## Schizosaccharomyces pombe Pre-rRNA-processing protein pno1 (rbp28) [O14044]

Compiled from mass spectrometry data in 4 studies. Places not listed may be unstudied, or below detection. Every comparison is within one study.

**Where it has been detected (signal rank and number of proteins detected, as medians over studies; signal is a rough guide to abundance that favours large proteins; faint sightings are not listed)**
- cultured cells — no. 1700 of 3000 (2 studies, 1400 to 2000)

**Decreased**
- thiamine (5 h, slp1 repression) vs 0 h, in fission yeast p41-nmt1:slp1 cells grown in EMM: 1.5-fold (n=4)
- phosphate-free medium for 4 h vs before starvation, in Schizosaccharomyces pombe whole-cell lysates: 2.1-fold
- phosphate-free medium for 8 h vs before starvation, in Schizosaccharomyces pombe whole-cell lysates: 3.6-fold
- phosphate-free medium for 12 h vs before starvation, in Schizosaccharomyces pombe whole-cell lysates: 3.1-fold
- phosphate-free medium for 24 h vs before starvation, in Schizosaccharomyces pombe whole-cell lysates: 3.2-fold
- phosphate starvation for 12 h vs phosphate-replete medium, in culture medium of Schizosaccharomyces pombe cells grown in defined synthetic medium for 12 h: 5-fold (n=3)